== NBR1, Next to BRCA1 gene 1 protein in Homo sapiens ==

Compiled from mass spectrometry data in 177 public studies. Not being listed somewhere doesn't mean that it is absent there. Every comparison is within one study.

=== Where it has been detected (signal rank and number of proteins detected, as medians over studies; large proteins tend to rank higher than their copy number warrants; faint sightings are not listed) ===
COR-L24 cells [rank 870 of 8500 (1 study)]
Ewing sarcoma cells [rank 1500 of 7300 (1 study)]
foreskin fibroblasts [rank 2100 of 7200 (1 study)]
HFFF-TERT fibroblasts (Homo sapiens with human cytomegalovirus) [rank 1900 of 5800 (1 study)]
1BR3-hTERT cells [rank 2300 of 7400 (1 study)]
U251 cells [rank 2100 of 5700 (2 studies, 1900 to 2300)]
OCI-Ly1 cells [rank 2500 of 7900 (1 study)]
soleus muscle [rank 2200 of 5800 (1 study)]
LM2 cells [rank 2500 of 7400 (1 study)]
BT-549 cells [rank 2700 of 7200 (2 studies, 2700 to 2800)]
AML cells [rank 2800 of 6600 (1 study)]
A-498 cells [rank 2100 of 3300 (1 study)]
neutrophils [rank 2600 of 5000 (1 study)]
D283 Med cells [rank 3700 of 9600 (1 study)]
IMR-90 cells [rank 3300 of 7500 (1 study)]
HT-29 cells [rank 3800 of 9400 (2 studies, 2300 to 5400)]
HFF-1 cells [rank 2600 of 4000 (1 study)]
A375R cells [rank 3100 of 5600 (1 study)]
SCaBER cells [rank 3000 of 5400 (1 study)]
Flp-In 293 cells [rank 3700 of 7700 (1 study)]
A549-ACE2 cells [rank 3200 of 5700 (1 study)]
A549-ACE2 cells (Homo sapiens with Severe acute respiratory syndrome-related coronavirus) [rank 3200 of 5700 (1 study)]
skin fibroblasts [rank 2800 of 4100 (1 study)]
SCC13 cells [rank 2900 of 4400 (1 study)]
HEK293T cells [rank 3900 of 7600 (3 studies, 3700 to 5400)]
HepG2 cells [rank 3200 of 4900 (3 studies, 740 to 5700)]
mesenchymal stem cells [rank 3800 of 6800 (1 study)]
CD4+ T cells [rank 4100 of 7700 (1 study)]
A549-ACE2 cells (Homo sapiens with Severe acute respiratory syndrome coronavirus 2) [rank 3500 of 5700 (1 study)]
MDA-MB-231 cells [rank 3900 of 7000 (9 studies, middle half 3800 to 4500)]
MRC-5 cells (Homo sapiens with Simian adenovirus Y25 with Severe acute respiratory syndrome coronavirus 2) [rank 3600 of 5900 (1 study)]
HEK293 Flp-In cells [rank 4500 of 8400 (1 study)]
MRC-5 cells [rank 3700 of 5900 (1 study)]
fibroblasts (Homo sapiens with Human betaherpesvirus 5) [rank 4000 of 6900 (1 study)]
A375 cells [rank 4300 of 7400 (4 studies, 3100 to 5500)]
MV4-11 cells [rank 4500 of 8100 (2 studies, 2500 to 6500)]
Huh7 cells [rank 4800 of 9100 (2 studies, 3800 to 5800)]
VCaP cells [rank 4200 of 7100 (1 study)]
fibroblasts [rank 4200 of 6800 (1 study)]
cholangiocytes [rank 4400 of 7500 (1 study)]
JJN-3 cells [rank 4700 of 8400 (1 study)]
vertebra bone marrow [rank 3800 of 5400 (1 study)]
cultured breast cell line [rank 4300 of 6900 (1 study)]
osteoblasts [rank 4400 of 7100 (1 study)]
embryoid bodies [rank 4400 of 7200 (1 study)]
SK-N-BE(2) cells [rank 4100 of 6000 (1 study)]
MDA-MB-468 cells [rank 5400 of 11000 (1 study)]
MCF7 cells [rank 4900 of 8600 (3 studies, 4600 to 5700)]
mesangial cells [rank 4400 of 6800 (1 study)]
lymphoma cell lines [rank 5100 of 9100 (1 study)]
valve interstitial cells [rank 4600 of 7600 (1 study)]
K562 cells [rank 4900 of 8100 (3 studies, 4800 to 5000)]
A549 cells [rank 4700 of 7400 (6 studies, 2600 to 5600)]
A549-hACE2 cells (Homo sapiens with Severe acute respiratory syndrome coronavirus 2) [rank 4500 of 6700 (1 study)]
A549-hACE2 cells [rank 4500 of 6700 (1 study)]
T47D cells [rank 4600 of 6900 (1 study)]
KBM-7 cells [rank 4800 of 7500 (1 study)]
HCT116 cells [rank 5200 of 8300 (5 studies, 2900 to 6900)]
GAMG cells [rank 4800 of 7400 (1 study)]
iPSC-derived dopaminergic neurons [rank 5300 of 8800 (1 study)]
DLD-1 cells [rank 5500 of 9300 (2 studies, 4700 to 6200)]
HEK293 cells [rank 4800 of 7200 (5 studies, 1700 to 5600)]
induced pluripotent stem cells [rank 4800 of 7200 (1 study)]
MD55A3 cells [rank 5000 of 7700 (1 study)]
NCI-H660 cells [rank 5600 of 9500 (1 study)]
1321N1 cells [rank 6000 of 11000 (1 study)]
H441 cells [rank 5200 of 7700 (2 studies, 5100 to 5200)]
HAP1 cells [rank 5100 of 7400 (2 studies, 4900 to 5300)]
NCI-H929 cells [rank 5600 of 8500 (1 study)]
SNU-C5 cells (Homo sapiens with Escherichia coli) [rank 5800 of 9100 (1 study)]
BT-20 cells [rank 5400 of 8100 (1 study)]
SNU-C5 cells [rank 5400 of 8000 (1 study)]
U2OS cells [rank 5900 of 9300 (2 studies, 5700 to 6200)]
prostate cancer cells [rank 6100 of 9600 (1 study)]
SK-MEL-28 cells [rank 6400 of 11000 (1 study)]
MM.1S cells [rank 5700 of 8300 (1 study)]
head and neck squamous cell carcinoma tumor [rank 6200 of 9200 (1 study)]
MAST109 cells [rank 6100 of 8700 (1 study)]
LS180 cells [rank 7000 of 11000 (1 study)]
iPSC-derived cardiomyocytes [rank 7600 of 11000 (1 study)]

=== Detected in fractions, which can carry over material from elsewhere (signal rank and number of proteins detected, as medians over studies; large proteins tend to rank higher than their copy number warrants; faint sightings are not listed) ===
HEK293T cells, lysosomes [rank 250 of 2700 (1 study)]
A549 cells, late endosomes (Homo sapiens with Influenza A virus) [rank 900 of 7200 (1 study)]
K562 cells, lysosomal insoluble fraction [rank 780 of 3600 (1 study)]
NGP cells, plasma membrane [rank 1400 of 5500 (1 study)]
A549 cells, early endosomes (Homo sapiens with Influenza A virus) [rank 1600 of 7400 (1 study)]

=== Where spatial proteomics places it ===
Golgi apparatus, including endosome and lysosome [HCC827 cells, NCI-H322 cells]
lysosome [HEK293 cells]
ribosome [SGBS adipocytes]

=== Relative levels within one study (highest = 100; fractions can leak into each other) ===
pleura cancer cell lines 100, prostate cancer cell lines 96, pancreas cancer cell lines 81, autonomic ganglia cancer cell lines 67, down to haematopoietic and lymphoid cancer cell lines 37
BT-549 cells 100, HCC1937 cells 42, HCC1187 cells 41, LCC2 cells 41, down to HCC70 cells 28
SUM149PT cells 100, HCC38 cells 65, HCC1419 cells 54, T47D cells 52, down to HCC1143 cells 39
BT-549 cells 100, MDA-MB-231 cells 67, HCC1937 cells 43, HCC1599 cells 43, down to SUM185PE cells 24
foreskin fibroblasts 100, embryoid bodies 29, induced pluripotent stem cells 21
COG-LL-317 cells 100, KARPAS-45 cells 45, DND-41 cells 44, CCRF-SB cells 40, down to Kasumi-10 cells 14
COR-L24 cells 100, SU.86.86 cells 1, TT cells 1, KYSE-270 cells 1
fractions of MDA-MB-231 cells: blebbisomes 100, motile vesicles 66, small extracellular vesicles 45, large extracellular vesicles 34

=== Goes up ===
6 Gy irradiation (48 h) vs untreated, in PBRM1 knockout cells — human 1BR3-hTERT immortalized fibroblasts — 1.6x (n=2)
long-term zinc treatment vs untreated — human 22Rv1 prostate cancer cells — 8.1x (n=3)
vemurafenib (24 h) vs untreated — human A375 melanoma cells — 2x (n=3)
UNC0642 vs DMSO, SARS-CoV-2 infected — human A549-hACE2 cells — 1.4x (n=2)
3 µM Compound X (18 h) vs DMSO vehicle — primary human intrahepatic cholangiocytes grown in culture — 1.5x (n=3)
1% O2 vs 20% O2 for 7 days — primary human coronary artery endothelial cells cultured for 7 days — quantified only in 1% O2 (n=5)
Torin vs DMSO — cultured human cells (FamC set) — 1.5x (n=4)
Torin plus ATR inhibitor vs Torin alone — cultured human cells (FamC set) — 2.6x (n=4)
Torin plus ATR inhibitor vs Torin alone — cultured human cells (FamB set) — 3.9x (n=4)
Q-VD-OPh vs DMSO vehicle — normal human epidermal keratinocytes cultured from neonatal foreskin — 1.8x (n=3)
chloroquine vs untreated — human Hap1 cells — 6.3x (n=2)
chloroquine vs untreated, both DDI2 knockout — human Hap1 cells — 5x (n=2)
CB039 (24 h) vs DMSO — human HCT-116 colon cancer cells — 2.1x (n=4)
CB093 (24 h) vs DMSO — human HCT-116 colon cancer cells — 3.3x (n=4)
MG132 vs untreated, in wild type — mitochondria isolated from human HEK293 cells — 2.1x (n=3)
AOX expression in COX6B1 knockout vs COX6B1 knockout — human HEK293 cells — 1.9x (n=3)
MG132 vs DMSO in complete medium — human HEK293T cells — 3.1x (n=4)
MG132 vs DMSO in cysteine-free medium — human HEK293T cells — 2.3x (n=4)
MG132 (from 2 h after infection) vs no MG132, in vaccinia virus infection at 12 h — human HFFF-TERT fibroblasts — 2.3x (n=3)
Torin2 (24 h) vs DMSO — human HMC3 microglial cells — 2x (n=3)
elesclomol with CuCl2 vs vehicle (DMSO) — human HT-1080 fibrosarcoma cells — 1.3x (n=3)
RSL3 vs vehicle (DMSO) — human HT-1080 fibrosarcoma cells — 1.4x (n=3)
25 µM mitragynine (24 h) vs DMSO vehicle — human HT-29 colorectal adenocarcinoma cells — 3.2x (n=5)
50 µM mitragynine (24 h) vs DMSO vehicle — human HT-29 colorectal adenocarcinoma cells — 5.2x (n=5)
10 mM FAC vs untreated — human Huh7 hepatoma cells — 3.4x (n=4)
1 mM FAC with copper vs untreated — human Huh7 hepatoma cells — 1.6x (n=4)
10 mM FAC with copper vs untreated — human Huh7 hepatoma cells — 2.9x (n=4)
day 14 of neuronal differentiation vs undifferentiated iPSCs — human KOLF2.1J iPSCs differentiated into neurons in culture — 2.9x (n=5)
day 21 of neuronal differentiation vs undifferentiated iPSCs — human KOLF2.1J iPSCs differentiated into neurons in culture — 3.6x (n=5)
day 28 of neuronal differentiation vs undifferentiated iPSCs — human KOLF2.1J iPSCs differentiated into neurons in culture — 5.1x (n=5)
day 13 of differentiation vs day 0 iPSCs — human Ff-I01 iPSCs differentiated into hepatocyte-like cells in 2D culture — 1.5x (n=3)
pitavastatin (24 h) vs DMSO, in BRAF-inhibitor resistant cells — human K029A melanoma cells — 1.4x (n=3)
chronic BRAF-inhibitor resistant vs parental, both DMSO-treated — human K029A melanoma cells — 1.7x (n=3)
CDS2 knockout vs control sgRNA — human K562 leukemia cells — 5.1x (n=4)
MYLIP knockdown vs non-targeting control — lysosomes isolated by Lyso-IP from human K562 CRISPRi cells (total lysosomal extract) — 1.9x (n=3)
ATP6V1E1 knockdown vs non-targeting control — lysosomes isolated by Lyso-IP from human K562 CRISPRi cells (total lysosomal extract) — 6.3x (n=3)
hepatocellular carcinoma tumor vs adjacent non-tumorous liver — immune cell-depleted cell pellets (tumor, hepatocyte and stromal cells) from liver tissue of patients with hepatocellular carcinoma — 3.3x (n=29)
CL1-5 cell line vs CL1-0 cell line — membrane proteins from human lung adenocarcinoma cell lines — quantified only in CL1-5 (n=3)
PLXNB2 siRNA knockdown vs control siRNA, both as clusters — human MDA-MB-231 breast cancer cells — 2.3x (n=3)
cisplatin-resistant vs cisplatin-sensitive — human MDA-MB-231 triple-negative breast cancer cells — 1.9x (n=3)
palbociclib (7 days) vs DMSO, in serum-containing medium — human MDA-MB-231 breast cancer cells — 2.6x (n=2)
palbociclib (7 days) vs DMSO, serum-free medium for the last 24 h — human MDA-MB-231 breast cancer cells — 1.8x (n=3)
JPH203 plus MK-2206 vs JPH203 alone — human MIA PaCa-2 pancreatic cancer cells — 2.8x (n=3)
WEHI-092 (10 µM, 24 h) vs DMSO — human MiaPaCa-2 pancreatic cancer cells — 1.6x (n=5)
IFN-γ (48 h) vs no IFN-γ, both with negative control siRNA — human NCI-H1944 lung adenocarcinoma cells — 1.4x (n=3)
IFN-γ (48 h) vs no IFN-γ, both with PTP4A1 siRNA — human NCI-H1944 lung adenocarcinoma cells — 1.7x (n=3)
EZH2 inhibitor vs DMSO — human OCI-Ly18 diffuse large B cell lymphoma cells — 2.6x (n=4)
DOT1L inhibitor plus EZH2 inhibitor vs DMSO — human OCI-Ly18 diffuse large B cell lymphoma cells — 3.1x (n=4)
EZH2 inhibitor vs DMSO — human OCI-Ly7 diffuse large B cell lymphoma cells — 2x (n=4)
EZH2 inhibitor vs DMSO — human OCI-Ly8 diffuse large B cell lymphoma cells — 1.5x (n=4)
DOT1L inhibitor plus EZH2 inhibitor vs DMSO — human OCI-Ly8 diffuse large B cell lymphoma cells — 1.7x (n=4)
3 nM carfilzomib (16 h) vs DMSO — human OPM2 multiple myeloma cells — 1.4x (n=3)
ATG9A knockout vs sgGAL4 control — human OVCAR-8 ovarian cancer cells — 4.1x (n=3)
compound T (48 h) vs DMSO — human PC3 cells — 1.7x (n=3)
JNJ-64619178 plus indisulam (96 h) vs DMSO — human PSN1 pancreatic cancer cells — 1.5x (n=8)
EZH2 inhibitor vs DMSO — human SU-DHL-6 diffuse large B cell lymphoma cells — 1.5x (n=4)
DOT1L inhibitor plus EZH2 inhibitor vs DMSO — human SU-DHL-6 diffuse large B cell lymphoma cells — 1.8x (n=4)
chloroquine vs untreated — small extracellular vesicles from human triple-negative breast cancer cells — 2.8x (n=3)
chloroquine vs untreated, both in MAP1LC3B knockout — small extracellular vesicles from human triple-negative breast cancer cells — 3x (n=2)
100 mM ethanol for 48 h vs untreated — human VL-17A cells (HepG2 derivative overexpressing alcohol dehydrogenase and CYP2E1) — 2.4x (n=5)

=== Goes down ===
A. baumannii outer membrane vesicles (100 μg/ml, 3 h) vs PBS — human A549 lung epithelial cells — 2.2x (n=5)
influenza A virus infection (18 h) vs mock — human A549 cells — 1.6x (n=3)
20 µM E2 vs untreated — human BT474 breast cancer cells — 1.9x (n=4)
SARS-CoV-2 infection (24 h) vs mock — human Calu-3 cells — 2.3x (n=3)
Torin plus CK2 inhibitor vs Torin alone — cultured human cells (FamC set) — 1.5x (n=4)
doxycycline-induced anti-PRSS35 shRNA vs anti-PRSS35 shRNA without doxycycline (DMSO) — extracellular matrix purified from cultured human dermal fibroblasts with inducible shRNA, treated with sorbitol — 1.6x (n=3)
polychromatophilic stage vs late basophilic stage — FACS-sorted erythroid cells from in vitro differentiation of human CD34+ hematopoietic stem and progenitor cells — 1.5x (n=4)
5 µM FRB56 vs untreated — patient-derived GNS166 glioma stem cells cultured as adherent neural stem cell cultures — quantified only in Control (n=4)
COX6B1 knockout vs wild type — human HEK293 cells — 2x (n=3)
vaccinia virus 8 h vs 18 h mock — human HFFF-TERT fibroblasts — 1.3x (n=3)
vaccinia virus 18 h vs 18 h mock — human HFFF-TERT fibroblasts — 1.7x (n=3)
MERS-CoV infection (24 h) vs mock — human Huh7 hepatoma cells — 1.5x (n=3)
Inflachromene (5 days) vs untreated — proliferative early-passage human IMR90 lung fibroblasts — 2.2x (n=3)
serum starvation (0.01% FBS, 1 day) vs complete medium — proliferative early-passage human IMR90 lung fibroblasts — 1.8x (n=3)
iPSC 201B7 vs parental dermal fibroblasts — human induced pluripotent stem cells 201B7 vs human dermal fibroblasts HDF1388 in culture — 1.5x (n=3)
5 uM brequinar (7 days) vs DMSO — human PaTu-8902 pancreatic cancer cells — 1.8x (n=3)
5 uM brequinar (24 h) vs DMSO — human PaTu-8988T pancreatic cancer cells — 2.1x (n=3)
day 8 vs day 0 of neuronal induction, 3D culture — human ReNcell neural stem cells differentiated into neurons — 1.3x (n=2)
12 h after enzymatic dissociation vs undissociated monolayer — human induced pluripotent stem cell-derived retinal pigment epithelium monolayers — 1.4x (n=3)
MVA infection (12 h) vs mock-infected (12 h) — PMA-differentiated human THP-1 macrophages — 1.7x (n=2)
MVA infection with cytosine arabinoside (12 h) vs mock-infected (12 h) — PMA-differentiated human THP-1 macrophages — 1.6x (n=2)
TBXT-inhibiting DARPin D4 vs control DARPin E3_5, both with non-targeting sgRNA — human UM-Chor1 chordoma cells expressing Cas9 — 1.6x (n=3)
TBXT-inhibiting DARPin D4 vs control DARPin E3_5, both with IGFBP3 knockout — human UM-Chor1 chordoma cells expressing Cas9 — 1.8x (n=3)
aging vs control — human WI-38 fibroblast cells — 3.1x

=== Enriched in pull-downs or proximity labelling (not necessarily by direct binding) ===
p62 pull-down vs IgG control, untreated cells — anti-p62 immunoprecipitates from human A549 cells vs IgG control immunoprecipitates from human A549 cells — 19x (n=4)
Ub-ADPr probe pull-down vs Ub75 control probe, without H2O2 — streptavidin pull-downs of biotinylated ubiquitin probes from human cell lysate — quantified only in Ub-ADPr no H2O2 (n=3)
PIH1D1 BioID vs EGFP BioID, starvation — streptavidin pull-downs of BioID-labelled proteins from human Flp-In T-REx 293 cells — quantified only in PIH1D1 starved (n=3)
STG-p62 pull-down vs p62 knockout pull-down — GFP-Trap pull-downs from the membranous fraction of human Hap1 cells — 3.1x (n=3)
anti-p62 immunoprecipitation vs IgG control, parental cells with bafilomycin A1 — immunoprecipitates from human HCT116 colon carcinoma cells — quantified only in WT p62 BafA1 (n=4)
anti-p62 immunoprecipitation vs IgG control, trisomy 13 cells with bafilomycin A1 — immunoprecipitates from human HCT116 colon carcinoma cells — quantified only in 13/3 p62 BafA1 (n=4)
anti-p62 immunoprecipitation vs IgG control, tetrasomy 5 cells with bafilomycin A1 — immunoprecipitates from human HCT116 colon carcinoma cells — quantified only in 5/4 p62 BafA1 (n=4)
Kir2.1 Δ314-315 mutant BioID vs transmembrane control BioID — BirA*-FLAG bait BioID streptavidin pull-downs from human Flp-In T-REx 293 cells — quantified only in Kir2.1 mutant (n=3)
GFP-FIP200 pull-down vs GFP alone, complete medium — GFP-Trap pull-downs from doxycycline-induced human Flp-In T-REx 293 cells — 59x (n=3)
GFP-FIP200 pull-down vs GFP alone, EBSS starvation for 2 h — GFP-Trap pull-downs from doxycycline-induced human Flp-In T-REx 293 cells — 83x (n=3)
APEX2-ULK1 vs APEX2 alone, both with FIP200 siRNA — APEX2 proximity-labelling streptavidin pull-downs from human HEK293 Flp-In T-REx cells — 2.5x (n=3)
HA-GABARAP-L2 WT pull-down vs HA-only control — anti-HA pull-downs from human HEK293T cells — quantified only in GABARAP-L2 WT (n=3)
HA-GABARAP-L2 S87/88A pull-down vs HA-only control — anti-HA pull-downs from human HEK293T cells — quantified only in S87/88A (n=3)
HA-GABARAP-L2 S87/88D pull-down vs HA-only control — anti-HA pull-downs from human HEK293T cells — quantified only in S87/88D (n=3)
GFP-TRIB3 pull-down vs GFP alone — anti-GFP pull-downs from human HEK293T cells transiently expressing GFP-fusion proteins — quantified only in TRIB3 WT (n=3)
GFP-TRIB3 N-terminal deletion pull-down vs GFP alone — anti-GFP pull-downs from human HEK293T cells transiently expressing GFP-fusion proteins — quantified only in TRIB3 dN (n=3)
GFP-TRIB3 C-terminal deletion pull-down vs GFP alone — anti-GFP pull-downs from human HEK293T cells transiently expressing GFP-fusion proteins — quantified only in TRIB3 dC (n=3)
GPER1-APEX2 proximity labelling vs APEX2-NES control — streptavidin pull-downs of biotinylated proteins from human HEK293T cells transiently expressing APEX2 fusion proteins — 2.7x (n=3)
GPER1-APEX2 with estradiol vs APEX2-NES control — streptavidin pull-downs of biotinylated proteins from human HEK293T cells transiently expressing APEX2 fusion proteins — 2.6x (n=3)
TurboID::SQSTM1 pull-down vs TurboID alone — streptavidin pull-downs of biotinylated proteins from human HEK-293T cells transduced with lentiviral constructs — 7.2x (n=4)
BioID1-LRRK2 pull-down vs BioID1 tag alone — BioID1 streptavidin pull-downs from human HEK293T cells — 4.8x (n=8)
APEX-p62 pull-down vs APEX alone — APEX proximity-labelling pull-downs from human HEK293T cells — 6.9x (n=5)
Flag-p62 pull-down vs empty vector pull-down — anti-Flag pull-downs from human HEK293T cells — quantified only in Flag-p62 (n=3)
HBc-HA pull-down vs empty vector control pull-down — anti-HA pull-downs from human HepG2-NTCP cells transfected with empty vector or HA-tagged hepatitis B virus core protein — quantified only in HBc-HA (n=3)
His-VHHp62 pull-down vs beads without VHHp62 — anti-His magnetic bead pull-downs from lysates of human Huh7 cells — quantified only in WT VHHp62 (n=3)
GFP-GABARAPL2 pull-down vs GFP-3xFLAG alone — anti-GFP pull-downs from human MCF-7 cells expressing doxycycline-induced GFP-tagged proteins — quantified only in GABARAPL2 (n=4)
673A-MA probe pull-down vs DMSO no-probe control — streptavidin pull-downs from human cells with doxycycline-induced NRAS Q61R expression after 14 days of senescence induction — quantified only in 673A-MA probe (n=4)
TurboID-TRIM52 pull-down vs TurboID-EGFP pull-down, both untreated — streptavidin pull-downs of biotinylated proteins from human RKO cells expressing TurboID-TRIM52 vs streptavidin pull-downs of biotinylated proteins from human RKO cells expressing TurboID-EGFP — 4.3x (n=3)
APEX2-LC3B pull-down vs APEX2 alone — streptavidin pull-downs from VPS37A knockout human U-2 OS cells expressing FLAG-APEX2, starved for 90 min — quantified only in APEX2-LC3B (n=3)
APEX2-ULK1 wild type vs APEX2 alone, both tethered to mitochondria — APEX2 proximity-labelling streptavidin pull-downs from human U2OS Flp-In T-REx cells expressing mitochondria-anchored FRB-FIS1 — 8.4x (n=3)
APEX2-ULK1-K46I vs APEX2 alone, both tethered to mitochondria — APEX2 proximity-labelling streptavidin pull-downs from human U2OS Flp-In T-REx cells expressing mitochondria-anchored FRB-FIS1 — 5.9x (n=3)
MX2-TurboID fusion vs TurboID released from MX2 (T2A control), both infected with HSV-1 — streptavidin pull-downs of biotinylated proteins from human U87-MG cells expressing doxycycline-induced MX2 constructs with TurboID — quantified only in MX2 HSV-1 (n=4)

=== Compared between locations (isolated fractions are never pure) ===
late vs early endosomes, infected without amphotericin B — Homo sapiens A549 cells — 2.2x higher (n=3)
nucleus vs cytosol, resting cells — Homo sapiens CD4+ T cells — 1.8x higher (n=3)
fibroblasts vs iPSCs — Homo sapiens — 4.5x higher (n=3)
nuclear vs cytoplasmic fraction, mock-infected — Homo sapiens foreskin fibroblasts — quantified only in Nucleus mock (n=3)
immortalized HCMEC/D3 cells vs primary HBMVEC — Homo sapiens — 2.3x higher (n=3)
MoVes vs small EVs — extracellular vesicles from human MDA-MB-231 breast cancer cells — 1.5x higher (n=3)

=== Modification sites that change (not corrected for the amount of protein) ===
S116 phosphorylation (Q14596): Salmonella infection (30 min) vs uninfected — human HCT116 cells — 2x higher (n=3)
S340 phosphorylation (Q14596): 10% serum (10 min) vs untreated — human DLD-1 cells — 2.2x lower (n=4)
S497 phosphorylation (Q14596): copanlisib (24 h) vs vehicle control (24 h) — human pancreatic ductal adenocarcinoma cells — 3.4x higher (n=3)
S497 phosphorylation (Q14596): copanlisib plus subasumstat (24 h) vs vehicle control (24 h) — human pancreatic ductal adenocarcinoma cells — 2.8x higher (n=3)
S590 phosphorylation (Q14596): 10% serum (10 min) vs untreated — human DLD-1 cells — 2.2x higher (n=4)
S590 phosphorylation (Q14596): 10% serum (10 min) vs untreated — human HepG2 cells — 1.7x higher (n=4)
S590 phosphorylation (Q14596): 10% serum (10 min) vs untreated — human ML-1 cells — 1.5x higher (n=4)
S622 phosphorylation (Q14596): vvDD-IL2 vaccinia virus infection vs mock — human PANC-1 pancreatic carcinoma cells — 1.6x higher (n=4)
S622 phosphorylation (Q14596): DYRK1A(WT)-SFB overexpression vs parental — human RPE-1 retinal pigment epithelial cells — 1.3x higher (n=4)
S622 phosphorylation (Q14596): kinase-dead DYRK1A(K188R)-SFB vs wild-type DYRK1A-SFB overexpression — human RPE-1 retinal pigment epithelial cells — 1.4x lower (n=4)
S625 phosphorylation (Q14596): 10% serum (10 min) vs untreated — human BT-474 cells — 2.4x lower (n=4)
S656 phosphorylation (Q14596): cisplatin for 24 h vs untreated, V5-CT45 cells — human OVCAR5 ovarian cancer cells — 1.6x lower (n=4)
S656 phosphorylation (Q14596): LB-100 (4 µM, 12 h) vs untreated — human SW-480 colorectal adenocarcinoma cells — 2.1x higher (n=4)
S673 phosphorylation (Q14596): 10% serum (10 min) vs untreated — human cardiac myocytes (HCM) in culture — 2.4x lower (n=4)
S673 phosphorylation (Q14596): vvDD-IL2 vaccinia virus infection vs mock — human PANC-1 pancreatic carcinoma cells — 1.7x higher (n=4)
S833 phosphorylation (Q14596): 10% serum (10 min) vs untreated — human BT-474 cells — 5.6x higher (n=4)
S833 phosphorylation (Q14596): 10% serum (10 min) vs untreated — human cardiac myocytes (HCM) in culture — 2.8x lower (n=4)
T586 phosphorylation (Q14596): HBSS starvation (1 h) vs fed DMEM — human A549 cells — 1.6x lower (n=6)
T586 phosphorylation (Q14596): 10% serum (10 min) vs untreated — human DLD-1 cells — 1.7x higher (n=4)
T586 phosphorylation (Q14596): 10% serum (10 min) vs untreated — human HaCaT cells — 4.2x lower (n=4)